# Intracellular metabolites in human BT-474 breast cancer cells after 0.05 µM rotenone versus vehicle

Rotenone blocks mitochondrial complex I, so NADH cannot pass its electrons to the respiratory chain. BT-474 breast cancer cells were treated with 0.05 µM rotenone or DMSO vehicle for 24 h, and methanol extracts were analysed by targeted HILIC tandem mass spectrometry. This was the lowest dose in a series used as a reference for complex I inhibition.

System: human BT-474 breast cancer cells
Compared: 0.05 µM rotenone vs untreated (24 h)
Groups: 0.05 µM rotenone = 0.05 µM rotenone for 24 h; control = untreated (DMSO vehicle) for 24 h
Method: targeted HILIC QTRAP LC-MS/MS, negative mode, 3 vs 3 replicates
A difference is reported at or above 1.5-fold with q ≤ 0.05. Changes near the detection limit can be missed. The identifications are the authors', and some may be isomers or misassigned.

Of 74 compounds compared, 12 were higher and 15 lower in “0.05 µM rotenone” than in “control”.

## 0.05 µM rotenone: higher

| metabolite | factor | q |
| --- | --- | --- |
| Lactic acid | 5.5× | 4e-06 |
| Cystine | 3.5× | 0.009 |
| 4-Aminobenzoic acid | 3× | 0.002 |
| Lysine | 2.9× | 8e-06 |
| NADH | 2.4× | 0.004 |
| Riboflavin | 2.1× | 0.008 |
| Citrulline | 2× | 0.0002 |
| Propionic acid | 1.9× | 0.0003 |
| Folic acid | 1.7× | 0.04 |
| Arginine | 1.7× | 0.004 |
| Valine | 1.7× | 6e-05 |
| Glycine | 1.5× | 0.004 |

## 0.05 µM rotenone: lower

| molecule | factor | q |
| --- | --- | --- |
| Succinic acid | 17× | 8e-06 |
| Oxaloacetic acid | 9.9× | 0.0009 |
| Succinyl-CoA | 6.7× | 0.0002 |
| 2-Oxoglutaric acid | 5.4× | 5e-05 |
| Malonyl-CoA | 3.6× | 4e-05 |
| Propionyl-CoA | 3.3× | 0.0009 |
| Fumaric acid | 3.1× | 1e-05 |
| Aspartic acid | 3× | 1e-05 |
| Malic acid | 2.7× | 8e-06 |
| Asparagine | 2.1× | 0.0001 |
| GSSG | 2× | 0.03 |
| Glutamic acid | 2× | 4e-05 |
| Palmitoyl-CoA | 1.9× | 0.05 |
| Pantothenic acid | 1.6× | 0.0002 |
| myo-Inositol | 1.5× | 0.001 |

Even this low dose sharply lowers TCA cycle intermediates: succinate falls 16.6-fold and oxaloacetate 9.9-fold. Lactate rises 5.5-fold and NADH 2.4-fold. Aspartate is also lower, which fits its synthesis depending on respiration to regenerate NAD+.